## Zymomonas mobilis phosphoserine transaminase (ZMO1684)

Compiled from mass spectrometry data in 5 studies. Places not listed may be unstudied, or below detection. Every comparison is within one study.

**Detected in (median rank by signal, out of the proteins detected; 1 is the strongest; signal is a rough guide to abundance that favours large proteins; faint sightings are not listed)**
• cultured cells [no. 240 of 1500 (5 studies, 120 to 390)]

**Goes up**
• cell pellets of Zymomonas mobilis ZM4 expressing Caulobacter crescentus glycosyl hydrolase GH3 | cellobiose-adapted growth vs glucose growth | 1.8-fold (n=3)
• Zymomonas mobilis ZM4 cells grown in rich medium with glucose | aerobic vs anaerobic growth, rich medium, stationary phase | 1.6-fold (n=3)
• Zymomonas mobilis ZM4 cells grown in minimal medium with glucose vs Zymomonas mobilis ZM4 cells grown in rich medium with glucose | minimal vs rich medium, anaerobic, growth phase | 3.1-fold (n=3)
• Zymomonas mobilis ZM4 cells grown in minimal medium with glucose vs Zymomonas mobilis ZM4 cells grown in rich medium with glucose | minimal vs rich medium, anaerobic, stationary phase | 3.2-fold (n=3)
• anaerobic minimal-medium cultures of Zymomonas mobilis ZM4 grown on glucose | 15 mM NH4Cl added for 120 min vs N2-fixing control without ammonium | 1.6-fold (n=2)

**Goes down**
• anaerobic minimal-medium cultures of Zymomonas mobilis ZM4 grown on glucose | ammonium-limited shift to N2 fixation (1 h) vs ammonium-replete control at 1 h | 1.6-fold (n=2)
• Zymomonas mobilis ZM4 cultures grown anaerobically | 25% hydrolysate vs minimal medium | 3.3-fold (n=3)
• Zymomonas mobilis ZM4 cultures grown anaerobically | 50% hydrolysate vs minimal medium | 3.6-fold (n=3)
• Zymomonas mobilis ZM4 cultures grown anaerobically | 100% hydrolysate vs minimal medium | 2-fold (n=3)
• Zymomonas mobilis ZM4 cultures grown anaerobically | 0.15 M isobutanol vs untreated minimal medium | 1.7-fold (n=4)